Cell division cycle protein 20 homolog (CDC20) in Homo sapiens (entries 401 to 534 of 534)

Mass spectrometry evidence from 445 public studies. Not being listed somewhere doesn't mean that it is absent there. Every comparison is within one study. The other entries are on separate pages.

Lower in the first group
• 3 nM carfilzomib (16 h) vs DMSO [human OPM2 multiple myeloma cells]: 1.6-fold (n=3)
• RMC-7977 (24 h) vs DMSO [human PANC-1 pancreatic cancer cells]: 2.8-fold (n=3)
• RMC-7977 (168 h) vs DMSO [human PANC-1 pancreatic cancer cells]: 3.6-fold (n=3)
• sotorasib (5 days) vs DMSO [human pancreatic ductal adenocarcinoma cells]: 1.7-fold (n=3)
• day 59 duct-like organoids vs day 13 pancreatic progenitors [pancreatic cells differentiated in vitro from human embryonic stem cell line HUES8]: 1.6-fold (n=3)
• 5 uM brequinar (24 h) vs DMSO [human PaTu-8988T pancreatic cancer cells]: 1.6-fold (n=3)
• METTL1 knockout vs control [human prostate cancer cell line clones edited with CRISPR-Cas9]: 4.5-fold (n=8)
• ZNF217 knockout vs wild type [human RC-K8 lymphoma cell clones]: 1.6-fold (n=4)
• day 3 vs day 0 of neuronal induction, 2D culture [human ReNcell neural stem cells differentiated into neurons]: 7.5-fold (n=2)
• day 8 vs day 0 of neuronal induction, 2D culture [human ReNcell neural stem cells differentiated into neurons]: 5.3-fold (n=2)
• day 18 vs day 0 of neuronal induction, 2D culture [human ReNcell neural stem cells differentiated into neurons]: 4.3-fold (n=2)
• day 3 vs day 0 of neuronal induction, 3D culture [human ReNcell neural stem cells differentiated into neurons]: 2.7-fold (n=2); this study has 2 more such comparisons
• differentiation for 10 days vs undifferentiated, wild type [human SH-SY5Y neuroblastoma cells]: 38-fold (n=3)
• 4 days vs 0 min of differentiation [human pluripotent stem cells differentiating into cerebral organoids]: 1.4-fold (n=4)
• 8 days vs 0 min of differentiation [human pluripotent stem cells differentiating into cerebral organoids]: 1.5-fold (n=4)
• FB23-2 (8 µM, 24 h) vs DMSO [patient-derived SU-DIPGXIII diffuse midline glioma cells]: quantified only in DMSO control (n=3)
• MZ1-resistant vs parental [human SUM159 breast cancer cells]: 4-fold (n=4)
• hypoxia vs normoxia, both at pH 7.4 [human SW1222 colorectal cancer cells]: 1.9-fold (n=3)
• hypoxia vs normoxia, both at pH 6.4 [human SW1222 colorectal cancer cells]: 3-fold (n=3)
• acidic pH 6.4 vs pH 7.4, both in hypoxia [human SW1222 colorectal cancer cells]: 2.4-fold (n=3)
• SW620 vs SW480 cells [human SW620 colorectal adenocarcinoma cells vs human SW480 colorectal adenocarcinoma cells]: 2.1-fold (n=3)
• day 60 vs day 40 [intact dorsal forebrain-enriched telencephalic organoids grown from human H9 embryonic stem cells]: 1.4-fold (n=3)
• day 90 vs day 60 [intact dorsal forebrain-enriched telencephalic organoids grown from human H9 embryonic stem cells]: 1.4-fold (n=3)
• 40 nM bis-HTE-dd-cGAMP for 18 h vs untreated [human THP-1 monocytic cells]: 1.8-fold (n=4)
• PMA-differentiated M0 macrophages vs undifferentiated THP-1 monocytes [PMA-differentiated human THP-1 macrophages vs human THP-1 cells]: quantified only in THP-1 monocytes (n=3)
• chloroquine vs untreated [small extracellular vesicles from human triple-negative breast cancer cells]: 1.3-fold (n=3)
• 2% DMSO vs N2B27 medium without DMSO [human naive pluripotent stem cells differentiated in 2D culture toward trophectoderm]: 1.8-fold
• temozolomide for 6 days vs untreated [human U251 glioblastoma cells under continuous temozolomide treatment]: 2.5-fold (n=5)
• temozolomide for 10 days vs untreated [human U251 glioblastoma cells under continuous temozolomide treatment]: 1.9-fold (n=5)
• Nutlin-3a (24 h) vs DMSO, in parental cells [human U2OS osteosarcoma cells]: 5.4-fold (n=10)
• Nutlin-3a (24 h) vs DMSO, in RFX7 knock-out cells [human U2OS osteosarcoma cells]: 11-fold (n=10)
• DON plus prostratin vs untreated [human U937 promonocytic cells]: 1.5-fold (n=3)
• TBXT-inhibiting DARPin D4 vs control DARPin E3_5, both with non-targeting sgRNA [human UM-Chor1 chordoma cells expressing Cas9]: quantified only in control (n=3)
• TBXT-inhibiting DARPin D4 vs control DARPin E3_5, both with IGFBP3 knockout [human UM-Chor1 chordoma cells expressing Cas9]: 2.3-fold (n=3)
• 100 mM ethanol for 48 h vs untreated [human VL-17A cells (HepG2 derivative overexpressing alcohol dehydrogenase and CYP2E1)]: 2.3-fold (n=5)

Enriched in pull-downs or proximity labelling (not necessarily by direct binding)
• FLAG-SPSB1 pull-down vs empty vector pull-down [anti-FLAG pull-downs from human 293FT cells]: 6.1-fold (n=4)
• anti-SND1 pull-down vs IgG, SARS-CoV-2 infected cells [co-immunoprecipitations from human A549-ACE2 cells]: 2.1-fold (n=2)
• PU.1 ΔQ-BirA vs NLS-BirA [BirA fusion streptavidin pull-downs from human CTV-1 cells]: 4.3-fold (n=3)
• BirA*-ARGLU1 pull-down vs BirA* alone, both vehicle-treated [BioID streptavidin pull-downs of BirA*-ARGLU1 from human Flp-In T-REx 293 cells vs streptavidin pull-downs of BirA* control from human Flp-In T-REx 293 cells]: quantified only in ARGLU1 vehicle (n=2)
• HDAC1-FLAG pull-down vs control pull-down [anti-FLAG pull-downs from human HAP1 cells]: quantified only in HDAC1-FLAG (n=3)
• TurboID-SCAPER pull-down vs untagged cells, both with combretastatin A4 [streptavidin pull-downs of biotinylated proteins from human Flp-In T-REx HEK293 cells]: 2.7-fold (n=2)
• wild-type GATAD1 pull-down vs non-induced control [anti-FLAG pull-downs from human Flp-In T-REx HEK-293 cells expressing BirA-FLAG-GATAD1]: 2.7-fold (n=3)
• GATAD1 S102P pull-down vs non-induced control [anti-FLAG pull-downs from human Flp-In T-REx HEK-293 cells expressing BirA-FLAG-GATAD1]: 2.1-fold (n=3)
• GATAD1 S102A pull-down vs non-induced control [anti-FLAG pull-downs from human Flp-In T-REx HEK-293 cells expressing BirA-FLAG-GATAD1]: 2.4-fold (n=3)
• miniTurbo-CSNK1G1 (30 min biotin) vs miniTurbo-V5 alone (60 min biotin) [streptavidin pull-downs from human HEK293T cells]: quantified only in CK1γ1 bait (n=3)
• miniTurbo-CSNK1G3 (30 min biotin) vs miniTurbo-V5 alone (60 min biotin) [streptavidin pull-downs from human HEK293T cells]: quantified only in CK1γ3 bait (n=3)
• BioID-Myc-EYA4 pull-down vs BioID-Myc alone [streptavidin pull-downs of biotinylated proteins from human HEK293T cells expressing BioID-Myc constructs]: 3.6-fold (n=4)
• nucleosome pull-down vs empty beads [streptavidin-bead pull-downs from human HEK293T cell lysate]: 20-fold (n=3)
• chromatosome (unmodified H1.2) pull-down vs empty beads [streptavidin-bead pull-downs from human HEK293T cell lysate]: 17-fold (n=3)
• PRICKLE2 miniTurboID vs miniTurboID alone [streptavidin pull-downs of biotinylated proteins from human HEK293 T-REx cells expressing miniTurboID-V5]: 4.5-fold (n=5)
• GFP-WDFY2 pull-down vs GFP alone [GFP-Trap pull-downs from human hTERT-RPE1 cells stably expressing GFP-WDFY2 vs GFP-Trap pull-downs from human hTERT-RPE1 cells stably expressing GFP]: quantified only in GFP-WDFY2 (n=3)
• FLAG-TAZ S89A pull-down vs GFP control pull-down [anti-FLAG pull-downs from human umbilical vein endothelial cells (HUVECs) transduced with adenovirus]: 3.1-fold (n=3)
• FLAG-YAP S127A pull-down vs GFP control pull-down [anti-FLAG pull-downs from human umbilical vein endothelial cells (HUVECs) transduced with adenovirus]: 3.4-fold (n=3)
• AS25 monobody pull-down vs HA4 Y87A control monobody pull-down [streptavidin pull-downs with biotinylated monobodies from human K562 cell lysate]: 2.4-fold (n=3)
• GFP-PRICKLE1 pull-down vs GFP alone [anti-GFP pull-downs from human MDA-MB-231 breast cancer cells stably expressing GFP or GFP-PRICKLE1]: quantified only in GFP-PRICKLE1 (n=2)
• BioID2-NRBP1 pull-down vs BioID2 alone [streptavidin pull-downs of biotinylated proteins from human MDA-MB-231 cells expressing myc-BioID2, grown with biotin]: 3-fold (n=3)
• StcE E447D pull-down vs unenriched lysate [StcE E447D mucin pull-downs from human SK-BR-3 breast cancer cell lysate vs human SK-BR-3 breast cancer cell lysate]: 33-fold (n=3)
• poly(I:C) vs poly(C) [nucleic acid affinity pull-downs from lysates of human THP-1 cells]: 12-fold (n=4)
• NS5 BioID vs negative control [BioID proximity-labelled proteins from human T-REx HEK293 cells]: 16-fold (n=4)
• G3BP1-APEX vs NES-APEX pull-down, both with QUMA-1 and arsenate stress [streptavidin pull-downs of APEX-biotinylated proteins from tetracycline-induced human U2OS cells under sodium arsenate stress]: 2.4-fold (n=4)

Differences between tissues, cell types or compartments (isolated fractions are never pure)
• fibroblasts vs iPSCs [Homo sapiens]: 5-fold lower (n=3)
• foreskin fibroblasts vs H9 embryonic stem cells [Homo sapiens]: 1.7-fold lower (n=3)
• foreskin fibroblasts vs HS980 embryonic stem cells [Homo sapiens]: 2.2-fold lower (n=3)
• immortalized HCMEC/D3 cells vs primary HBMVEC [Homo sapiens]: 3.6-fold higher (n=3)
• HCT116 vs HCT15 cells, both with BSA vehicle [Homo sapiens]: 1.6-fold higher (n=6)
• HepG2 cells vs PH5CH hepatocytes [Homo sapiens]: 6.6-fold lower (n=3)
• HT-29 cells vs iPSCs [Homo sapiens]: 2.2-fold lower (n=3)
• HUVECs vs iPSCs [Homo sapiens]: quantified only in iPSC (n=3)
• nucleus vs whole cell input [human neural stem cells]: 1.6-fold higher (n=4)
• RKO cells vs iPSCs [Homo sapiens]: 2.3-fold lower (n=3)

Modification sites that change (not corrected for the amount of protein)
• K485 ubiquitination (GlyGly on lysine) (Q12834): serpinc1 overexpression vs control lentivirus [human HepG2 cells stably transduced with lentivirus]: 2.2-fold lower (n=3)
• S104 phosphorylation (Q12834): 4 days vs 0 min of differentiation [human pluripotent stem cells differentiating into cerebral organoids]: 1.7-fold lower (n=4)
• S104 phosphorylation (Q12834): 8 days vs 0 min of differentiation [human pluripotent stem cells differentiating into cerebral organoids]: 1.7-fold lower (n=4)
• S160 phosphorylation (Q12834): 8 days vs 0 min of differentiation [human pluripotent stem cells differentiating into cerebral organoids]: 1.4-fold lower (n=4)
• S41 phosphorylation (Q12834): hypoxia and glucose deprivation vs normoxia and glucose-replete [human 5637 bladder cancer cells]: 2.5-fold lower (n=3)
• S41 phosphorylation (Q12834): 30 min anti-IgM stimulation vs unstimulated, both with DMSO solvent [human BL-2 Burkitt lymphoma cells]: 2.2-fold lower (n=2)
• S41 phosphorylation (Q12834): orthochromatic stage vs polychromatophilic stage [FACS-sorted erythroid cells from in vitro differentiation of human CD34+ hematopoietic stem and progenitor cells]: 10-fold lower (n=4)
• S41 phosphorylation (Q12834): MRTX1257 (24 h) vs DMSO [human NCI-H358 lung cancer cells]: 1.6-fold lower (n=4)
• S41 phosphorylation (Q12834): MRTX1257 (24 h) vs DMSO [human MIA PaCa-2 pancreatic cancer cells]: 1.6-fold lower (n=4)
• S41 phosphorylation (Q12834): copanlisib (24 h) vs vehicle control (24 h) [human pancreatic ductal adenocarcinoma cells]: 1.7-fold lower (n=3)
• S41 phosphorylation (Q12834): DYRK1B-SFB overexpression (doxycycline, 36 h) vs DYRK1B control line [human RPE1 epithelial cells]: 2.4-fold lower (n=2)
• S41 phosphorylation (Q12834): DYRK1A(WT)-SFB overexpression vs parental [human RPE-1 retinal pigment epithelial cells]: 6.6-fold lower (n=4)
• S41 phosphorylation (Q12834): kinase-dead DYRK1A(K188R)-SFB vs wild-type DYRK1A-SFB overexpression [human RPE-1 retinal pigment epithelial cells]: 6.4-fold higher (n=4)
• S41 phosphorylation (Q12834): 4 days vs 0 min of differentiation [human pluripotent stem cells differentiating into cerebral organoids]: 1.7-fold lower (n=4)
• S41 phosphorylation (Q12834): 8 days vs 0 min of differentiation [human pluripotent stem cells differentiating into cerebral organoids]: 2-fold lower (n=4)
• S41 phosphorylation (Q12834): LB-100 (4 µM, 12 h) vs untreated [human SW-480 colorectal adenocarcinoma cells]: 1.8-fold higher (n=4)
• S41 phosphorylation (Q12834): MRTX1257 (24 h) vs DMSO [human SW837 colorectal cancer cells]: 1.3-fold lower (n=4)
• S41 phosphorylation (Q12834): MRTX1257 (72 h) vs DMSO [human SW837 colorectal cancer cells]: 1.4-fold lower (n=4)
• S41 phosphorylation (Q12834): 10 µM ALGERNON (72 h) vs untreated [human U251 glioblastoma cells]: 2.9-fold higher (n=4)
• S51 phosphorylation (Q12834): monkeypox virus infection (24 h) vs mock [human foreskin fibroblast HFF-1 cells]: 3.7-fold lower (n=5)
• S51 phosphorylation (Q12834): vvDD-IL2 vaccinia virus infection vs mock [human PANC-1 pancreatic carcinoma cells]: 1.3-fold lower (n=4)
• S51 phosphorylation (Q12834): LB-100 (4 µM, 12 h) vs untreated [human SW-480 colorectal adenocarcinoma cells]: 3.2-fold higher (n=4)
• S51 phosphorylation (Q12834): 10 µM ALGERNON (72 h) vs untreated [human U251 glioblastoma cells]: 2.3-fold higher (n=4)
• S63 phosphorylation (Q12834): CT45 siRNA vs control siRNA, carboplatin [human 59M ovarian cancer cells]: 3.1-fold higher (n=4)
• S72 phosphorylation (Q12834): DYRK1B-SFB overexpression (doxycycline, 36 h) vs DYRK1B control line [human RPE1 epithelial cells]: 2.6-fold lower (n=2)
• S84 phosphorylation (Q12834): 30 min anti-IgM stimulation vs unstimulated, both with DMSO solvent [human BL-2 Burkitt lymphoma cells]: 1.9-fold lower (n=2)
• T106 phosphorylation (Q12834): HBSS starvation (1 h) vs fed DMEM [human A549 cells]: 1.8-fold lower (n=6)
• T106 phosphorylation (Q12834): orthochromatic stage vs polychromatophilic stage [FACS-sorted erythroid cells from in vitro differentiation of human CD34+ hematopoietic stem and progenitor cells]: 11-fold lower (n=4)
• T106 phosphorylation (Q12834): MRTX1257 (24 h) vs DMSO [human NCI-H358 lung cancer cells]: 2-fold lower (n=4)
• T106 phosphorylation (Q12834): 10% serum (10 min) vs untreated [human HaCaT cells]: 1.9-fold lower (n=4)
• T106 phosphorylation (Q12834): activation for 6 h vs unstimulated [human Jurkat T cells]: 1.9-fold lower (n=3)
• T106 phosphorylation (Q12834): MRTX1257 (24 h) vs DMSO [human MIA PaCa-2 pancreatic cancer cells]: 2.9-fold lower (n=4)
• T106 phosphorylation (Q12834): vvDD-IL2 vaccinia virus infection vs mock [human PANC-1 pancreatic carcinoma cells]: 1.7-fold lower (n=4)
• T106 phosphorylation (Q12834): copanlisib (24 h) vs vehicle control (24 h) [human pancreatic ductal adenocarcinoma cells]: 2-fold lower (n=3)
• T106 phosphorylation (Q12834): copanlisib plus subasumstat (24 h) vs vehicle control (24 h) [human pancreatic ductal adenocarcinoma cells]: 1.9-fold lower (n=3)
• T106 phosphorylation (Q12834): USP7 inhibitor (4 h) vs untreated [human retinal pigment epithelial cells]: 1.4-fold higher (n=2)
• T106 phosphorylation (Q12834): DYRK1B-SFB overexpression (doxycycline, 36 h) vs DYRK1B control line [human RPE1 epithelial cells]: 3.3-fold lower (n=2)
• T106 phosphorylation (Q12834): 4 days vs 0 min of differentiation [human pluripotent stem cells differentiating into cerebral organoids]: 1.3-fold lower (n=4)
• T106 phosphorylation (Q12834): 8 days vs 0 min of differentiation [human pluripotent stem cells differentiating into cerebral organoids]: 1.6-fold lower (n=4)
• T106 phosphorylation (Q12834): LB-100 (4 µM, 12 h) vs untreated [human SW-480 colorectal adenocarcinoma cells]: 2.2-fold higher (n=4)
• T106 phosphorylation (Q12834): MRTX1257 (24 h) vs DMSO [human SW837 colorectal cancer cells]: 1.7-fold lower (n=4)
• T106 phosphorylation (Q12834): MRTX1257 (72 h) vs DMSO [human SW837 colorectal cancer cells]: 1.5-fold lower (n=4)
• T106 phosphorylation (Q12834): lipid-tethered Siglec-9 glycopolypeptide vs vehicle, both with LPS for 5 min [CMAS knockout THP-1 macrophages stimulated with LPS]: 1.7-fold lower (n=3)
• T106 phosphorylation (Q12834): 10 µM ALGERNON (72 h) vs untreated [human U251 glioblastoma cells]: 2.5-fold higher (n=4)
• T157 and/or S160 phosphorylation (Q12834): vvDD-IL2 vaccinia virus infection vs mock [human PANC-1 pancreatic carcinoma cells]: 2-fold lower (n=4)
• T55 phosphorylation (Q12834): 10% serum (10 min) vs untreated [human HaCaT cells]: 16-fold lower (n=4)
• T55 phosphorylation (Q12834): LB-100 (4 µM, 12 h) vs untreated [human SW-480 colorectal adenocarcinoma cells]: 2.5-fold higher (n=4)
• T55 and/or T59 phosphorylation (Q12834): orthochromatic stage vs polychromatophilic stage [FACS-sorted erythroid cells from in vitro differentiation of human CD34+ hematopoietic stem and progenitor cells]: 6.9-fold lower (n=4)
• T55 and/or T59 phosphorylation (Q12834): 10 µM ALGERNON (72 h) vs untreated [human U251 glioblastoma cells]: 2.4-fold higher (n=4)
• T59 phosphorylation (Q12834): vvDD-IL2 vaccinia virus infection vs mock [human PANC-1 pancreatic carcinoma cells]: 1.7-fold lower (n=4)
• T59 phosphorylation (Q12834): LB-100 (4 µM, 12 h) vs untreated [human SW-480 colorectal adenocarcinoma cells]: 2.4-fold higher (n=4)
• T70 phosphorylation (Q12834): CT45 siRNA vs control siRNA, untreated [human 59M ovarian cancer cells]: 1.6-fold lower (n=4)
• T70 phosphorylation (Q12834): MRTX1257 (24 h) vs DMSO [human NCI-H358 lung cancer cells]: 1.9-fold lower (n=4)
• T70 phosphorylation (Q12834): 10% serum (10 min) vs untreated [human HaCaT cells]: 1.6-fold lower (n=4)
• T70 phosphorylation (Q12834): MRTX1257 (24 h) vs DMSO [human MIA PaCa-2 pancreatic cancer cells]: 2.4-fold lower (n=4)
• T70 phosphorylation (Q12834): cisplatin for 24 h vs untreated, V5 control cells [human OVCAR5 ovarian cancer cells]: 1.9-fold higher (n=4)
• T70 phosphorylation (Q12834): vvDD-IL2 vaccinia virus infection vs mock [human PANC-1 pancreatic carcinoma cells]: 2.4-fold lower (n=4)
• T70 phosphorylation (Q12834): copanlisib (24 h) vs vehicle control (24 h) [human pancreatic ductal adenocarcinoma cells]: 2.3-fold lower (n=3)
• T70 phosphorylation (Q12834): copanlisib plus subasumstat (24 h) vs vehicle control (24 h) [human pancreatic ductal adenocarcinoma cells]: 2.1-fold lower (n=3)
• T70 phosphorylation (Q12834): 4 days vs 0 min of differentiation [human pluripotent stem cells differentiating into cerebral organoids]: 1.6-fold lower (n=4)
• T70 phosphorylation (Q12834): 8 days vs 0 min of differentiation [human pluripotent stem cells differentiating into cerebral organoids]: 1.8-fold lower (n=4)
• T70 phosphorylation (Q12834): MRTX1257 (24 h) vs DMSO [human SW837 colorectal cancer cells]: 1.6-fold lower (n=4)
• T70 phosphorylation (Q12834): MRTX1257 (72 h) vs DMSO [human SW837 colorectal cancer cells]: 1.5-fold lower (n=4)
• T70 phosphorylation (Q12834): lipid-tethered Siglec-9 glycopolypeptide vs vehicle, both with LPS for 5 min [CMAS knockout THP-1 macrophages stimulated with LPS]: 1.4-fold lower (n=3)